## ribH (6,7-dimethyl-8-ribityllumazine synthase) in Yersinia pestis

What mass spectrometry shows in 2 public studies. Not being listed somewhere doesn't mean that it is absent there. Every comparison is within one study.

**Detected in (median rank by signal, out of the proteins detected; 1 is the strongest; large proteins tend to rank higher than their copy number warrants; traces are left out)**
- cultured cells [#320 of 1600 (1 study)]
- flea proventriculus (Yersinia pestis with Xenopsylla cheopis) [#650 of 1300 (1 study)]

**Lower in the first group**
- Yersinia pestis KIM10+ grown in LB broth at 37 °C to mid-exponential phase | hdfR deletion vs wild type, grown at 37 °C | 1.6x (n=5)